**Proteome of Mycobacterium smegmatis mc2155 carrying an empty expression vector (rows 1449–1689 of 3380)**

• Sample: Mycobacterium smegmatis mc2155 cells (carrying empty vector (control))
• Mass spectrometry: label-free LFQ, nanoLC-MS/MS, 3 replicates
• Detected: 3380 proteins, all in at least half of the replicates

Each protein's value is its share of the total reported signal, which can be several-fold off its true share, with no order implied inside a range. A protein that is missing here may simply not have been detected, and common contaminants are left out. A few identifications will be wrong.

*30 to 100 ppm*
• accD3 (Putative carboxyltransferase subunit of acetyl-CoA carboxylase) [I7G8E8]
• cdd (Cytidine deaminase) [I7F960]
• cfp29 (29 kDa antigen CFP29) [I7G8Y9]
• cobL (Putative precorrin-6Y C5,15-methyltransferase CobL) [I7GAR4]
• cstA (Carbon starvation protein CstA) [I7FIQ9]
• cut1 (Cutinase Cut1) [I7FMS0]
• cut2 (Cutinase) [I7G5U4]
• dacB (Carboxypeptidase DacB) [A0R596]
• dcd (dCTP deaminase, dUMP-forming) [A0QQ98]
• dnaB (Replicative DNA helicase) [I7FPC4]
• dthD (D-threitol dehydrogenase) [A0QYC2]
• echA10 (Putative enoyl-COA hydratase Echa11) [I7FJI9]
• egtC (Gamma-glutamyl-hercynylcysteine sulfoxide hydrolase) [A0R5M9]
• ephE (Epoxide hydrolase EphE) [I7FMD4]
• fabG3 (Short-chain dehydrogenase/reductase SDR) [I7FMI2]
• fadE12 (Acyl-CoA dehydrogenase-like protein) [I7FW42]
• fadE7 (Acyl CoA dehydrogenase) [I7G771]
• fbpA (Secreted antigen 85-A FbpA) [I7GAR2]
• folA (Dihydrofolate reductase) [A0QVS0]
• ftsX (Cell division protein FtsX) [I7FAD5]
• furB (Zinc uptake regulator, Fur family) [I7FHI2]
• gatC (Aspartyl/glutamyl-tRNA(Asn/Gln) amidotransferase subunit C) [A0QUW9]
• glpQ1 (Glycerophosphoryl diester phosphodiesterase) [I7GFR9]
• hemY (Protoporphyrinogen oxidase) [I7FCD0]
• hisH (Imidazole glycerol phosphate synthase subunit HisH) [I7FDK3]
• htpX (Protease HtpX homolog) [A0QRJ0]
• hutU (Urocanate hydratase) [A0QRN3]
• ispF (2-C-methyl-D-erythritol 2,4-cyclodiphosphate synthase) [I7FU03]
• kshB (3-ketosteroid-9-alpha-monooxygenase, ferredoxin reductase component) [A0R525]
• lat (L-lysine-epsilon aminotransferase) [I7FH82]
• lepB (Signal peptidase I) [A0QV43]
• lerK (L-erythrulose 1-kinase) [A0R758]
• lhr (Lhr helicase/ probable uracil glycosylase) [A0QT91]
• lppL (Lipoprotein lppL) [I7GBK2]
• lspA (Lipoprotein signal peptidase) [A0QX51]
• mce4B (MCE-family protein MCE4b) [I7FTG7]
• moaC2 (Cyclic pyranopterin monophosphate synthase) [I7G8L4]
• mog (Molybdopterin biosynthesis Mog protein) [I7GEN5]
• mprA (Response regulator MprA) [A0R3I8]
• MSMEG6579 (Putative helicase) [A4ZHT9]
• MSMEG_0068 (Probable conserved transmembrane protein) [A0QNJ8]
• MSMEG_0070 (Uncharacterized protein) [A0QNK0]
• MSMEG_0367 (O-demethylpuromycin-O-methyltransferase) [A0QPE2]
• MSMEG_0719 (Flavohemoprotein) [A0QQD8]
• MSMEG_0917 (Transmembrane protein) [A0QQY2]
• MSMEG_0977 (DUF4229 domain-containing protein) [A0QR41]
• MSMEG_1006 (Aminoglycoside phosphotransferase) [A0QR69]
• MSMEG_1035 (Glycosyltransferase RgtA/B/C/D-like domain-containing protein) [A0QR96]
• MSMEG_1477 (Major facilitator superfamily protein) [A0QSH1]
• MSMEG_1546 (Coenzyme B12-dependent glycerol dehydrogenase small subunit) [A0QSP0]
• MSMEG_1643 (Pyrrolo-quinoline quinone repeat domain-containing protein) [A0QSY2]
• MSMEG_1739 (Enoyl-CoA hydratase/isomerase family protein) [A0QT74]
• MSMEG_1824 (Transcriptional regulator, LytR family protein) [A0QTF7]
• MSMEG_1938 (Aminoglycoside phosphotransferase) [A0QTR6]
• MSMEG_2589 (DUF2000 domain-containing protein) [A0QVI8]
• MSMEG_3261 (Thioesterase-like superfamily protein) [A0QXD4]
• MSMEG_3608 (Acetyl-CoA acetyltransferase) [A0QYC3]
• MSMEG_3708 (Catalase-related peroxidase) [A0QYM1]
• MSMEG_3918 (Uncharacterized protein) [A0QZ69]
• MSMEG_4126 (Hydrolase, isochorismatase family protein) [A0QZS0]
• MSMEG_4471 (MarR-family protein transcriptional regulator) [A0R0Q6]
• MSMEG_4479 (Uncharacterized protein) [A0R0R3]
• MSMEG_4558 (PemK-like protein) [A0R0Z0]
• MSMEG_4658 (Sugar ABC transporter substrate-binding protein) [A0R183]
• MSMEG_4953 (Putative transcriptional regulator) [A0R217]
• MSMEG_4967 (Luciferase-like domain-containing protein) [A0R230]
• MSMEG_5130 (Probable monoacyl phosphatidylinositol tetramannoside-binding protein LpqW) [A0R2I8]
• MSMEG_5766 (DUF732 domain-containing protein) [A0R4A7]
• MSMEG_5768 (HTH tetR-type domain-containing protein) [A0R4A9]
• MSMEG_6180 (Secreted protein) [A0R5G2]
• MSMEG_6211 (Uncharacterized protein) [A0R5J2]
• MSMEG_6258 (Nitroreductase family protein) [A0R5N9]
• MSMEG_6394 (Carboxylesterase Culp6 homolog) [A0R619]
• MSMEG_6733 (Hydrolase, carbon-nitrogen family protein) [A0R703]
• MSMEI_0021 (Peptide synthetase) [I7G2B9]
• MSMEI_0077 (ESX-1 secretion-associated protein EspA/EspE-like domain-containing protein) [I7G2F5]
• MSMEI_0205 (Glyoxalase/bleomycin resistance protein/dioxygenase) [I7G1D3]
• MSMEI_0208 (Pirin-like protein) [I7G2N8]
• MSMEI_0224 (Thiamine-binding protein domain-containing protein) [I7F511]
• MSMEI_0349 (Acetyltransferase-like protein) [I7F5E0]
• MSMEI_0515 (Short-chain dehydrogenase/reductase SDR) [I7G1Z1]
• MSMEI_0528 (LysR family transcriptional regulator) [I7G3G6]
• MSMEI_0578 (Iron-sulfur cluster binding protein) [I7G3K6]
• MSMEI_0584 (Short-chain dehydrogenase/reductase SDR) [I7F643]
• MSMEI_0591 (Glyoxalase/bleomycin resistance protein/dioxygenase) [I7FWP0]
• MSMEI_0696 (Transcriptional regulator, TetR family) [I7G282]
• MSMEI_0746 (Cytochrome P450 FAS1) [I7G2B8]
• MSMEI_0814 (Transcriptional regulator, Fis family) [I7G446]
• MSMEI_0821 (Transmembrane protein) [I7G2I0]
• MSMEI_0822 (WXG100 family type VII secretion target) [I7FX38]
• MSMEI_0874 (GntR family transcriptional regulator) [I7G4C3]
• MSMEI_0880 (DUF779 domain-containing protein) [I7F727]
• MSMEI_0884 (Carboxymuconolactone decarboxylase) [I7G4D8]
• MSMEI_0905 (DUF2505 domain-containing protein) [I7F749]
• MSMEI_0944 (Phosphoglycerate mutase) [I7G4H8]
• MSMEI_0959 (TetR family transcriptional regulator) [I7G4I8]
• MSMEI_0984 (ATP-binding protein) [I7FAX8]
• MSMEI_0987 (NADPH-dependent FMN reductase) [I7FIU5]
• MSMEI_1006 (Xenobiotic compound monooxygenase, DszA family) [I7G2W1]
• MSMEI_1020 (SAM-dependent methyltransferase) [I7G688]
• MSMEI_1202 (DUF4352 domain-containing protein) [I7FFN7]
• MSMEI_1213 (ScoMcrA-like DNA sulfur-binding domain-containing protein) [I7G541]
• MSMEI_1267 (TetR family regulatory protein) [I7FFV2]
• MSMEI_1359 (Transcription regulator, TetR family) [I7FY32]
• MSMEI_1375 (Short-chain dehydrogenase/reductase) [I7FG49]
• MSMEI_1510 (Diol/glycerol dehydratase large subunit domain-containing protein) [I7FGK5]
• MSMEI_1599 (Roadblock/LC7 family protein) [I7FYI6]
• MSMEI_1716 (Uncharacterized protein) [I7FH77]
• MSMEI_1723 (Prokaryotic metallothionein) [I7F9E2]
• MSMEI_1734 (UsfY protein) [I7G4V5]
• MSMEI_1785 (NUDIX hydrolase) [I7FYV7]
• MSMEI_1829 (Uncharacterized protein) [I7G555]
• MSMEI_1843 (Choline/carnitine/betaine transporter) [I7F9R6]
• MSMEI_1851 (Putative SOS response-associated peptidase) [I7FHN7]
• MSMEI_1854 (Short-chain dehydrogenase/reductase SDR) [I7G581]
• MSMEI_1880 (UPF0225 protein MSMEI_1880) [I7FZ41]
• MSMEI_2077 (Transcriptional regulator IclR) [I7FID8]
• MSMEI_2110 (Aldehyde Dehydrogenase) [I7FAK0]
• MSMEI_2122 (Peptidyl-tRNA hydrolase) [I7FZI2]
• MSMEI_2153 (Acyl-CoA dehydrogenase) [I7FIK6]
• MSMEI_2237 (Transcriptional regulatory protein (TetR-family)) [I7FZQ3]
• MSMEI_2337 (Transcriptional regulator, AsnC family) [I7FB88]
• MSMEI_2348 (Lipase/esterase LipN) [I7G6G5]
• MSMEI_2406 (Branched-chain alpha-keto acid dehydrogenase E1 component) [I7G8H8]
• MSMEI_2536 (Short-chain dehydrogenase/reductase SDR) [I7G8V6]
• MSMEI_2594 (Zinc protease PepR) [I7G0G1]
• MSMEI_2614 (Winged helix-turn-helix domain-containing protein) [I7G0H3]
• MSMEI_2634 (DUF3046 domain-containing protein) [I7G0I6]
• MSMEI_2685 (Conserved transmembrane protein) [I7FK69]
• MSMEI_2699 (Nucleic acid binding OB-fold tRNA/helicase-type) [I7G0L7]
• MSMEI_2724 (histidine kinase) [I7G0N5]
• MSMEI_2850 (Short-chain dehydrogenase/reductase SDR) [I7G9W8]
• MSMEI_2862 (NUDIX hydrolase) [I7G7W3]
• MSMEI_2946 (Replication-associated recombination protein A) [I7FD47]
• MSMEI_2963 (Regulatory protein, LuxR) [I7G163]
• MSMEI_3048 (Putative metal-sulfur cluster biosynthetic enzyme) [I7G1B3]
• MSMEI_3063 (Uncharacterized protein) [I7G1C1]
• MSMEI_3122 (Nitroreductase) [I7G8R6]
• MSMEI_3316 (Transcriptional regulator, IclR family) [I7GB61]
• MSMEI_3339 (Polyketide cyclase / dehydrase and lipid transport) [I7G1V1]
• MSMEI_3370 (Short-chain dehydrogenase/reductase SDR) [I7FM94]
• MSMEI_3428 (Alpha/beta hydrolase fold protein) [I7G9U1]
• MSMEI_3494 (Alpha amylase catalytic region) [I7G353]
• MSMEI_3655 (NTP pyrophosphohydrolase including oxidative damage repair enzymes) [I7G3I3]
• MSMEI_3739 (Alpha/beta hydrolase fold-3) [I7G3P3]
• MSMEI_3789 (Short-chain dehydrogenase/reductase SDR) [I7G3T5]
• MSMEI_3798 (Transcriptional regulator-like protein) [I7GAS5]
• MSMEI_3810 (Diaminobutyrate--2-oxoglutarate aminotransferase) [I7FNI9]
• MSMEI_3854 (UspA domain protein) [I7G3Z3]
• MSMEI_3986 (Putative monooxygenase yxeK) [I7GCU3]
• MSMEI_4013 (2,3-dihydroxybenzoate-AMP ligase) [I7GBD2]
• MSMEI_4026 (Short-chain dehydrogenase/reductase SDR) [I7GCW9]
• MSMEI_4067 (Benzaldehyde dehydrogenase II) [I7FGI0]
• MSMEI_4085 (HAD-superfamily hydrolase subfamily IA, variant 3) [I7FPA2]
• MSMEI_4123 (Polyphenol oxidase) [I7FGN2]
• MSMEI_4151 (Cyclase/dehydrase) [I7FPG2]
• MSMEI_4156 (NLP/P60) [I7FPG6]
• MSMEI_4220 (Alkyl hydroperoxide reductase/ Thiol specific antioxidant/ Mal allergen) [I7GBV5]
• MSMEI_4230 (Short-chain dehydrogenase/reductase SDR) [I7GBW4]
• MSMEI_4295 (Mucin) [I7GC30]
• MSMEI_4296 (Alcohol dehydrogenase, zinc-containing) [I7G535]
• MSMEI_4384 (CBS domain protein) [I7FQ51]
• MSMEI_4433 (Alcohol dehydrogenase, zinc-binding protein) [I7G5I0]
• MSMEI_4445 (Putative iron ABC transporter, ATP-binding protein) [I7GDQ7]
• MSMEI_4450 (GCN5-related N-acetyltransferase) [I7GDR1]
• MSMEI_4456 (Transglutaminase-like protein) [I7FHS5]
• MSMEI_4532 (Myo-inositol 2-dehydrogenase) [I7GCM4]
• MSMEI_4534 (Oxidoreductase) [I7FQH8]
• MSMEI_4564 (Na+/H+ antiporter) [I7GCP4]
• MSMEI_4576 (Uncharacterized protein) [I7FQK8]
• MSMEI_4581 (Thioesterase) [I7FQL2]
• MSMEI_4596 (Putative citrate lyase (Beta subunit)) [I7G5V7]
• MSMEI_4702 (Acyl-CoA dehydrogenase fadE1) [I7GCZ2]
• MSMEI_4773 (dITP/XTP pyrophosphatase) [I7GD46]
• MSMEI_4781 (Peptidase S58 DmpA) [I7GEC8]
• MSMEI_4782 (Putative transcriptional regulatory protein) [I7FIM9]
• MSMEI_4806 (ATP:cob(I)alamin adenosyltransferase) [I7GD68]
• MSMEI_4842 (Putative two-component system response regulator, LuxR family) [I7GD86]
• MSMEI_4845 (GCN5-related N-acetyltransferase) [I7GEG4]
• MSMEI_4879 (Lipoprotein LprC) [I7FRB3]
• MSMEI_4886 (Heavy metal translocating P-type ATPase) [I7FIZ3]
• MSMEI_4900 (Histidine triad (HIT) protein) [I7GEJ9]
• MSMEI_4930 (Conserved hypothetical membrane protein) [I7GEP0]
• MSMEI_5004 (Pyridoxamine 5-phosphate oxidase-related, FMN-binding protein) [I7FRN5]
• MSMEI_5055 (NAD-dependent epimerase/dehydratase) [I7GEX2]
• MSMEI_5099 (Dienelactone hydrolase) [I7FRV0]
• MSMEI_5105 (Pyridoxamine 5-phosphate oxidase-related, FMN-binding protein) [I7GF07]
• MSMEI_5222 (Ectoine/hydroxyEctoine ABC transporter solute-binding protein) [I7GDZ7]
• MSMEI_5229 (Transcription regulator GntR family) [I7FS61]
• MSMEI_5265 (Ppx/GppA phosphatase) [I7FS91]
• MSMEI_5326 (Glyoxylate carboligase) [I7G7S2]
• MSMEI_5392 (DNA glycosylase) [I7FSK9]
• MSMEI_5420 (Sugar ABC transporter ATP-binding protein) [I7GEG9]
• MSMEI_5439 (Replication protein) [I7FKT6]
• MSMEI_5527 (Mycothiol-dependent maleylpyruvate isomerase metal-binding domain-containing protein) [I7G8I6]
• MSMEI_5541 (DUF3027 domain-containing protein) [I7GEM8]
• MSMEI_5544 (Glutathione S-transferase) [I7GFM6]
• MSMEI_5553 (Uncharacterized protein) [I7FT03]
• MSMEI_5554 (Helicase XPB/Ssl2 N-terminal domain-containing protein) [I7GFN0]
• MSMEI_5556 (Cupin 2 conserved barrel domain protein) [I7GEN9]
• MSMEI_5671 (Dyp-type peroxidase) [I7GEX3]
• MSMEI_5725 (6-phosphogluconate dehydrogenase NAD-binding protein) [I7GFU4]
• MSMEI_5734 (Conserved hypothetical mce associated alanine and valine rich protein) [I7FTG2]
• MSMEI_5838 (Short-chain dehydrogenase/reductase SDR) [I7GF94]
• MSMEI_5939 (Conserved alanine and leucine rich protein) [I7GA12]
• MSMEI_5978 (Non-ribosomal peptide synthase) [I7GFG5]
• MSMEI_6002 (DEAD/DEAH box helicase) [I7GG60]
• MSMEI_6013 (HAD-superfamily subfamily IB hydrolase, TIGR01490) [I7FMC9]
• MSMEI_6024 (Membrane-associated serine protease) [I7GFH5]
• MSMEI_6030 (Putative hydrolase (Beta-lactamase-like)) [I7GA94]
• MSMEI_6195 (Quinone oxidoreductase) [I7GFP3]
• MSMEI_6232 (Conserved transmembrane protein) [I7FUR9]
• MSMEI_6345 (Pyridoxamine 5-phosphate oxidase-related, FMN-binding protein) [I7GFV6]
• MSMEI_6367 (Cobalamin B12-binding protein) [I7FV35]
• MSMEI_6450 (Transcriptional regulator, TetR family) [I7GG03]
• MSMEI_6470 (Methylenetetrahydrofolate reductase) [I7GG10]
• MSMEI_6507 (Aldehyde dehydrogenase) [I7FVI2]
• MSMEI_6510 (Peptidase C26) [I7GG21]
• MSMEI_6680 (Class II aldolase/adducin) [I7GG84]
• mtnP (S-methyl-5'-thioadenosine phosphorylase) [A0QR54]
• mutT3 (Putative mutator protein MutT3 (MutT/nudix family)) [I7FED3]
• pbpB (Penicillin-binding protein PbpB) [A0R022]
• pknE (Serine/threonine-protein kinase pknD) [I7GDC1]
• pknF (Serine/threonine-protein kinase pknF) [I7FMV5]
• ppe68 (PPE family protein) [I7FVG7]
• purE (N5-carboxyaminoimidazole ribonucleotide mutase) [A0QTF3]
• pyrR (Bifunctional protein PyrR) [I7G165]
• recF (DNA replication and repair protein RecF) [A0QND8]
• ribD (Riboflavin biosynthesis protein RibD) [I7FD80]
• rimM (Ribosome maturation factor RimM) [A0QV39]
• rlmN (Probable dual-specificity RNA methyltransferase RlmN) [A0QVE4]
• rshA (Anti-sigma factor RshA) [A0QTP3]
• saeA (Putative ESX-1 scaffolding and assembly protein SaeA) [A0QNH4]
• saeB (Putative ESX-1 scaffolding and assembly protein SaeB) [A0QNH5]
• sepF (Cell division protein SepF) [A0R008]
• smpB (SsrA-binding protein) [A0QU63]
• soj (SpoOJ regulator protein) [A0QYQ4]
• tam (Trans-aconitate 2-methyltransferase) [I7G3M9]
• trmD (tRNA (guanine-N(1)-)-methyltransferase) [I7FBD0]
• ureB (Urease subunit beta) [A0QYE1]
• ybaK (Cys-tRNA(Pro)/Cys-tRNA(Cys) deacylase) [A0QTP1]